## PITPNB, Phosphatidylinositol transfer protein beta isoform in Macaca mulatta [F7G7C4]

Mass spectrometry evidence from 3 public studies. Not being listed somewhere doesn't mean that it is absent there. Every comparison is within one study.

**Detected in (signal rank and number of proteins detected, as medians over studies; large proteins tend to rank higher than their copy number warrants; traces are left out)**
• seminal plasma — no. 490 of 1600 (1 study)
• spleen — no. 1600 of 6400 (1 study)
• stomach — no. 1800 of 6600 (1 study)
• pancreas — no. 1600 of 5300 (1 study)
• duodenum — no. 1700 of 5900 (1 study)
• uterus — no. 1600 of 4800 (1 study)
• lung — no. 1800 of 6200 (1 study)
• entorhinal cortex — no. 830 of 1300 (1 study)
• hypothalamus — no. 1900 of 6100 (1 study)
• thymus — no. 2000 of 6800 (1 study)
• supramarginal gyrus — no. 2000 of 6200 (1 study)
• liver — no. 1800 of 4900 (1 study)
• femoral artery — no. 1500 of 3500 (1 study)
• carotid artery — no. 1800 of 4500 (1 study)
• aortic arch — no. 1800 of 4800 (1 study)
• ovary — no. 1800 of 4400 (1 study)
• adrenal gland — no. 2300 of 7100 (1 study)
• superior temporal gyrus — no. 2100 of 6000 (1 study)
• ileocecum — no. 2300 of 5300 (1 study)
• kidney — no. 2500 of 5900 (1 study)
• skin of back — no. 2700 of 5300 (1 study)
• facial skin — no. 2300 of 3400 (1 study)
• heart — no. 2300 of 3300 (1 study)
• thyroid gland — no. 2900 of 5000 (1 study)